ACAD10 Acyl-CoA dehydrogenase family member 10 in Oryctolagus cuniculus [G1T161]

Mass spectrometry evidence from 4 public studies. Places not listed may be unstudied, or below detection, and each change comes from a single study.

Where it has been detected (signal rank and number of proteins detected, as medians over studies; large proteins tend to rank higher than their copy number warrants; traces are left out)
liver	rank 220 of 800 (3 studies, 140 to 370)
heart left ventricle	rank 600 of 4300 (1 study)
liver (Oryctolagus cuniculus with Rabbit haemorrhagic disease virus)	rank 380 of 1200 (1 study)